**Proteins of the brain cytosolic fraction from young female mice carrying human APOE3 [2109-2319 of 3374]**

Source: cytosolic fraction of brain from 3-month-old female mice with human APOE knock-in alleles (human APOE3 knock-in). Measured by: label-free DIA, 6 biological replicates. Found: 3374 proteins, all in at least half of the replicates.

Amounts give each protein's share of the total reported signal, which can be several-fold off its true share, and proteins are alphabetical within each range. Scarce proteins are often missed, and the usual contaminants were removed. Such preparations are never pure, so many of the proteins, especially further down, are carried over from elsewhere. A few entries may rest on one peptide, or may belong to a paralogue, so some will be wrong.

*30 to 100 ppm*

| gene | description | known location |
| --- | --- | --- |
| Abcf1 | ATP-binding cassette sub-family F member 1 | cytoplasm and nucleus |
| Abhd11 | sn-1-specific diacylglycerol lipase ABHD11 | mitochondrion |
| Abhd16a | Phosphatidylserine lipase ABHD16A | membrane |
| Acap2 | Arf-GAP with coiled-coil, ANK repeat and PH domain-containing protein 2 | endosome membrane and cell membrane |
| Acsf3 | Malonate--CoA ligase ACSF3, mitochondrial | mitochondrion |
| Agap2 | Arf-GAP with GTPase, ANK repeat and PH domain-containing protein 2 | cytoplasm and nucleus |
| Ahsg | Alpha-2-HS-glycoprotein | secreted |
| Aip | AH receptor-interacting protein | cytoplasm |
| Akt2 | RAC-beta serine/threonine-protein kinase | cytoplasm and nucleus |
| Alcam | CD166 antigen | cell membrane and cell projection |
| Aldh18a1 | Delta-1-pyrroline-5-carboxylate synthase | mitochondrion |
| Aldh1a2 | Retinal dehydrogenase 2 | cytoplasm |
| Aldh3a2 | Aldehyde dehydrogenase family 3 member A2 | membrane and microsome membrane |
| Amdhd2 | N-acetylglucosamine-6-phosphate deacetylase |  |
| Ampd3 | AMP deaminase 3 |  |
| Anln | Anillin | nucleus and cytoplasm |
| Anxa7 | Annexin A7 |  |
| Apba1 | Amyloid-beta A4 precursor protein-binding family A member 1 | cytoplasm and perinuclear region |
| Apod | Apolipoprotein D | secreted |
| Arfgef2 | Brefeldin A-inhibited guanine nucleotide-exchange protein 2 | cytoplasm and membrane |
| Arih2 | E3 ubiquitin-protein ligase ARIH2 | nucleus and cytoplasm |
| As3mt | Arsenite methyltransferase | cytoplasm and cytosol |
| Asap2 | Arf-GAP with SH3 domain, ANK repeat and PH domain-containing protein 2 | cytoplasm and Golgi |
| Bag5 | BAG family molecular chaperone regulator 5 |  |
| Bcl2l1 | Bcl-2-like protein 1 | mitochondrion and nucleus |
| Brox | BRO1 domain-containing protein BROX | nucleus |
| Camsap3 | Calmodulin-regulated spectrin-associated protein 3 | cytoplasm and cytoskeleton |
| Cast | Calpastatin |  |
| Cbs | Cystathionine beta-synthase | cytoplasm and nucleus |
| Cfap418 | Cilia- and flagella-associated protein 418 | cytoplasm and photoreceptor inner segment |
| Chat | Choline O-acetyltransferase |  |
| Chn2 | Beta-chimaerin | membrane |
| Cirbp | Cold-inducible RNA-binding protein | nucleus and nucleoplasm |
| Cnot1 | CCR4-NOT transcription complex subunit 1 | cytoplasm and p-body |
| Cops7b | COP9 signalosome complex subunit 7b | cytoplasm and nucleus |
| Cox5b | Cytochrome c oxidase subunit 5B, mitochondrial | mitochondrion |
| Cox6b1 | Cytochrome c oxidase subunit 6B1 | mitochondrion |
| Cpsf6 | Cleavage and polyadenylation specificity factor subunit 6 | nucleus and nucleoplasm |
| Crat | Carnitine O-acetyltransferase | endoplasmic reticulum and peroxisome |
| Csnk1d | Casein kinase I isoform delta | cytoplasm and nucleus |
| Cstf2 | Cleavage stimulation factor subunit 2 | nucleus |
| Cyc1 | Cytochrome c1, heme protein, mitochondrial | mitochondrion |
| Dbt | Lipoamide acyltransferase component of branched-chain alpha-keto acid dehydrogenase complex, mitochondrial | mitochondrion |
| Dcxr | L-xylulose reductase | membrane and apical cell membrane |
| Ddx42 | ATP-dependent RNA helicase DDX42 | cytoplasm and nucleus |
| Dnajb11 | DnaJ homolog subfamily B member 11 | endoplasmic reticulum |
| Dnmt1 | DNA (cytosine-5)-methyltransferase 1 | nucleus and cytoplasm |
| Dpp8 | Dipeptidyl peptidase 8 | cytoplasm |
| Dst | Dystonin | cytoplasm and cytoskeleton |
| Dus3l | tRNA-dihydrouridine(47) synthase [NAD(P)(+)]-like |  |
| Eefsec | Selenocysteine-specific elongation factor | cytoplasm and nucleus |
| Eif3m | Eukaryotic translation initiation factor 3 subunit M | cytoplasm |
| Eif5b | Eukaryotic translation initiation factor 5B | cytoplasm |
| Enah | Protein enabled homolog | cytoplasm and cytoskeleton |
| Etnppl | Ethanolamine-phosphate phospho-lyase | mitochondrion |
| Fbxo3 | F-box only protein 3 | nucleus |
| Fkbp8 | Peptidyl-prolyl cis-trans isomerase FKBP8 | mitochondrion |
| Flot1 | Flotillin-1 | cell membrane and endosome |
| Fxr1 | RNA-binding protein FXR1 | cytoplasm and cytoplasmic ribonucleoprotein granule |
| G3bp1 | Ras GTPase-activating protein-binding protein 1 | cytoplasm and cytosol |
| Gabarapl1 | Gamma-aminobutyric acid receptor-associated protein-like 1 | cytoplasmic vesicle and autophagosome |
| Gapvd1 | GTPase-activating protein and VPS9 domain-containing protein 1 | membrane and endosome |
| Gc | Vitamin D-binding protein | secreted |
| Gcn1 | Stalled ribosome sensor GCN1 | cytoplasm |
| Gdpd1 | Lysophospholipase D GDPD1 | cytoplasm and membrane |
| Gfap | Glial fibrillary acidic protein | cytoplasm |
| Gnai3 | Guanine nucleotide-binding protein G(i) subunit alpha-3 | cytoplasm and cell membrane |
| Gpsm1 | G-protein-signaling modulator 1 | cytoplasm and cytosol |
| Grpel1 | GrpE protein homolog 1, mitochondrial | mitochondrion |
| Gspt2 | Eukaryotic peptide chain release factor GTP-binding subunit ERF3B | cytoplasm |
| Gtf2a1l | TFIIA-alpha and beta-like factor | nucleus |
| Gucy1a1 | Guanylate cyclase soluble subunit alpha-1 | cytoplasm |
| Habp4 | Intracellular hyaluronan-binding protein 4 | nucleus and cytoplasm |
| Hace1 | E3 ubiquitin-protein ligase HACE1 | Golgi and cytoplasm |
| Hddc2 | 5'-deoxynucleotidase HDDC2 |  |
| Hdhd3 | Haloacid dehalogenase-like hydrolase domain-containing protein 3 |  |
| Hebp2 | Heme-binding protein 2 | cytoplasm and mitochondrion |
| Hectd3 | E3 ubiquitin-protein ligase HECTD3 | cytoplasm and perinuclear region |
| Hepacam | Hepatic and glial cell adhesion molecule | cytoplasm and cell membrane |
| Hikeshi | Protein Hikeshi | cytoplasm and cytosol |
| Hmgb2 | High mobility group protein B2 | nucleus and chromosome |
| Hmgb3 | High mobility group protein B3 | nucleus and chromosome |
| Hp1bp3 | Heterochromatin protein 1-binding protein 3 | nucleus and chromosome |
| Hsdl2 | Hydroxysteroid dehydrogenase-like protein 2 | peroxisome and mitochondrion |
| Htatsf1 | 17S U2 SnRNP complex component HTATSF1 | nucleus and chromosome |
| Iqgap1 | Ras GTPase-activating-like protein IQGAP1 | cell membrane and nucleus |
| Irf2bpl | Probable E3 ubiquitin-protein ligase IRF2BPL | nucleus |
| Itih3 | Inter-alpha-trypsin inhibitor heavy chain H3 | secreted |
| Katnal1 | Katanin p60 ATPase-containing subunit A-like 1 | cytoplasm and cytoskeleton |
| Kcmf1 | E3 ubiquitin-protein ligase KCMF1 | cytoplasm and late endosome |
| L2hgdh | L-2-hydroxyglutarate dehydrogenase, mitochondrial | mitochondrion |
| Lmbrd2 | G-protein coupled receptor-associated protein LMBRD2 | cell membrane |
| Lmtk3 | Serine/threonine-protein kinase LMTK3 | membrane and cell projection |
| Lnpep | Leucyl-cystinyl aminopeptidase | cell membrane and endomembrane system |
| Lpgat1 | Acyl-CoA:lysophosphatidylglycerol acyltransferase 1 | endoplasmic reticulum |
| Magi1 | Membrane-associated guanylate kinase, WW and PDZ domain-containing protein 1 | cytoplasm and cell membrane |
| Map3k19 | Mitogen-activated protein kinase kinase kinase 19 |  |
| Map7 | Ensconsin | cytoplasm and perinuclear region |
| Mark2 | Serine/threonine-protein kinase MARK2 | cell membrane and lateral cell membrane |
| Mast1 | Microtubule-associated serine/threonine-protein kinase 1 | cell membrane and cytoplasm |
| Matk | Megakaryocyte-associated tyrosine-protein kinase | cytoplasm and membrane |
| Mcee | Methylmalonyl-CoA epimerase, mitochondrial | mitochondrion |
| Mical3 | [F-actin]-monooxygenase MICAL3 | cytoplasm and cell cortex |
| Mri1 | Methylthioribose-1-phosphate isomerase | cytoplasm and nucleus |
| Mycbp2 | E3 ubiquitin-protein ligase MYCBP2 | nucleus and cell projection |
| Myh14 | Myosin-14 |  |
| Myo6 | Unconventional myosin-VI | Golgi and nucleus |
| Nanp | N-acylneuraminate-9-phosphatase |  |
| Ndufs3 | NADH dehydrogenase [ubiquinone] iron-sulfur protein 3, mitochondrial | mitochondrion |
| Nedd4l | E3 ubiquitin-protein ligase NEDD4-like | cytoplasm and Golgi |
| Npl | N-acetylneuraminate lyase | cytoplasm |
| Nrbp1 | Nuclear receptor-binding protein | cytoplasm and cell cortex |
| Nrxn3 | Neurexin-3 | presynaptic cell membrane |
| Nt5m | 5'(3')-deoxyribonucleotidase, mitochondrial | mitochondrion |
| Nudcd1 | NudC domain-containing protein 1 | cytoplasm and nucleus |
| Nudt10 | Diphosphoinositol polyphosphate phosphohydrolase 3-alpha | cytoplasm |
| Nudt16 | U8 snoRNA-decapping enzyme | nucleus and nucleolus |
| Osbpl2 | Oxysterol-binding protein-related protein 2 | cytoplasm and cytosol |
| Osgep | tRNA N6-adenosine threonylcarbamoyltransferase | cytoplasm and nucleus |
| Pabpn1 | Polyadenylate-binding protein 2 | cytoplasm and nucleus |
| Pef1 | Peflin | cytoplasm and endoplasmic reticulum |
| Phlpp1 | PH domain leucine-rich repeat-containing protein phosphatase 1 | cytoplasm and membrane |
| Pik3c3 | Phosphatidylinositol 3-kinase catalytic subunit type 3 | midbody and late endosome |
| Ppp1r21 | Protein phosphatase 1 regulatory subunit 21 | early endosome |
| Prrc2a | Protein PRRC2A | cytoplasm and nucleus |
| Ptbp1 | Polypyrimidine tract-binding protein 1 | nucleus |
| Ptprs | Receptor-type tyrosine-protein phosphatase S | cell membrane and cell projection |
| Qki | KH domain-containing RNA-binding protein QKI | cytoplasm and nucleus |
| Rab8b | Ras-related protein Rab-8B | cell membrane and cytoplasmic vesicle |
| Rabep1 | Rab GTPase-binding effector protein 1 | cytoplasm and early endosome |
| Rap2a | Ras-related protein Rap-2a | midbody and cell projection |
| Rexo2 | Oligoribonuclease, mitochondrial | mitochondrion and cytoplasm |
| Rpa1 | Replication protein A 70 kDa DNA-binding subunit | nucleus and pml body |
| Rpl22l1 | Ribosomal protein eL22-like 1 |  |
| Rtn4ip1 | NAD(P)H oxidoreductase RTN4IP1, mitochondrial | mitochondrion |
| S100a5 | Protein S100-A5 |  |
| Sardh | Sarcosine dehydrogenase, mitochondrial | mitochondrion |
| Sarm1 | NAD(+) hydrolase SARM1 | cytoplasm and cell projection |
| Sat2 | Thialysine N-epsilon-acetyltransferase | cytoplasm |
| Sbds | Ribosome maturation protein SBDS | cytoplasm and nucleus |
| Scai | Protein SCAI | membrane and nucleus |
| Scly | Selenocysteine lyase | cytoplasm and cytosol |
| Scrn2 | Secernin-2 |  |
| Sdsl | Serine dehydratase-like |  |
| Sec16a | Protein transport protein Sec16A | endoplasmic reticulum and Golgi |
| Setd3 | Actin-histidine N-methyltransferase | cytoplasm and nucleus |
| Sez6l | Seizure 6-like protein | cell membrane and endoplasmic reticulum |
| Sfxn3 | Sideroflexin-3 | mitochondrion |
| Sirt5 | NAD-dependent protein deacylase sirtuin-5, mitochondrial | mitochondrion and cytoplasm |
| Slc27a4 | Long-chain fatty acid transport protein 4 | endoplasmic reticulum |
| Slc2a1 | Solute carrier family 2, facilitated glucose transporter member 1 | cell membrane and photoreceptor inner segment |
| Slc2a3 | Solute carrier family 2, facilitated glucose transporter member 3 | cell membrane and perikaryon |
| Slc9a1 | Sodium/hydrogen exchanger 1 | cell membrane and basolateral cell membrane |
| Smap | Small acidic protein |  |
| Snf8 | Vacuolar-sorting protein SNF8 | cytoplasm and endosome membrane |
| Snu13 | NHP2-like protein 1 | nucleus and nucleolus |
| Snx30 | Sorting nexin-30 | early endosome membrane |
| Snx6 | Sorting nexin-6 | early endosome membrane and cytoplasmic vesicle |
| Srcin1 | SRC kinase signaling inhibitor 1 | cytoplasm and cytoskeleton |
| Srp54 | Signal recognition particle subunit SRP54 | nucleus and cytoplasm |
| Srrm2 | Serine/arginine repetitive matrix protein 2 | nucleus |
| Ston2 | Stonin-2 | cytoplasm and membrane |
| Stxbp5l | Syntaxin-binding protein 5-like | cytoplasm and cell membrane |
| Syap1 | Synapse-associated protein 1 | cytoplasm and perinuclear region |
| Syngap1 | Ras/Rap GTPase-activating protein SynGAP | membrane and synapse |
| Synpo | Synaptopodin | cytoplasm and cytoskeleton |
| Taco1 | Translational activator of cytochrome c oxidase 1 | mitochondrion |
| Tbcc | Tubulin-specific chaperone C | cytoplasm |
| Tbce | Tubulin-specific chaperone E | cytoplasm and cytoskeleton |
| Tceal3 | Transcription elongation factor A protein-like 3 | nucleus |
| Tcp11l1 | T-complex protein 11-like protein 1 |  |
| Tnik | Traf2 and NCK-interacting protein kinase | nucleus and cytoplasm |
| Tpd52l1 | Tumor protein D53 |  |
| Trappc11 | Trafficking protein particle complex subunit 11 | Golgi |
| Trappc12 | Trafficking protein particle complex subunit 12 | endoplasmic reticulum and nucleus |
| Trim9 | E3 ubiquitin-protein ligase TRIM9 | cytoplasm and cell projection |
| Ttc9b | Tetratricopeptide repeat protein 9B |  |
| Ttl | Tubulin--tyrosine ligase |  |
| Txn2 | Thioredoxin, mitochondrial | mitochondrion |
| Ube2h | Ubiquitin-conjugating enzyme E2 H |  |
| Umps | Uridine 5'-monophosphate synthase |  |
| Uros | Uroporphyrinogen-III synthase | cytoplasm and cytosol |
| Usp9y | Ubiquitin carboxyl-terminal hydrolase 9Y |  |
| Vps13c | Intermembrane lipid transfer protein VPS13C | mitochondrion and lipid droplet |
| Vps36 | Vacuolar protein-sorting-associated protein 36 | cytoplasm and endosome |
| Wdr26 | WD repeat-containing protein 26 | cytoplasm and nucleus |
| Wfs1 | Wolframin | endoplasmic reticulum and cytoplasmic vesicle |
| Ythdf3 | YTH domain-containing family protein 3 | cytoplasm and cytosol |
| Zfyve1 | Zinc finger FYVE domain-containing protein 1 | Golgi and endoplasmic reticulum |

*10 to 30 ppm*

| gene name | protein | known location |
| --- | --- | --- |
| Armc1 | Armadillo repeat-containing protein 1 | cytoplasm and mitochondrion |
| Bcap31 | B-cell receptor-associated protein 31 | endoplasmic reticulum |
| Cbl | E3 ubiquitin-protein ligase CBL | cytoplasm and cell membrane |
| Clptm1 | Putative lipid scramblase CLPTM1 | membrane |
| Cspg5 | Chondroitin sulfate proteoglycan 5 | cell membrane and synaptic cell membrane |
| Ctdp1 | RNA polymerase II subunit A C-terminal domain phosphatase | nucleus and cytoplasm |
| Elp4 | Elongator complex protein 4 | cytoplasm and nucleus |
| Fbxo21 | F-box only protein 21 |  |
| Lyst | Lysosomal-trafficking regulator | cytoplasm |
| Mlec | Malectin | endoplasmic reticulum |
| Ogfr | Opioid growth factor receptor | cytoplasm and nucleus |
| Otud7b | OTU domain-containing protein 7B | cytoplasm and nucleus |
| Oxsm | 3-oxoacyl-[acyl-carrier-protein] synthase, mitochondrial | mitochondrion |
| Pitrm1 | Presequence protease, mitochondrial | mitochondrion |
| Prkra | Interferon-inducible double-stranded RNA-dependent protein kinase activator A | cytoplasm and perinuclear region |
| Rangap1 | Ran GTPase-activating protein 1 | cytoplasm and nucleus |
| Rbfox1 | RNA binding protein fox-1 homolog 1 | nucleus and cytoplasm |
| Snap29 | Synaptosomal-associated protein 29 | cytoplasm and Golgi |
| Timm44 | Mitochondrial import inner membrane translocase subunit TIM44 | mitochondrion |
| Tmx3 | Protein disulfide-isomerase TMX3 | endoplasmic reticulum |
| Vps28 | Vacuolar protein sorting-associated protein 28 homolog | cell membrane and late endosome membrane |
| Washc1 | WASH complex subunit 1 | early endosome membrane and recycling endosome membrane |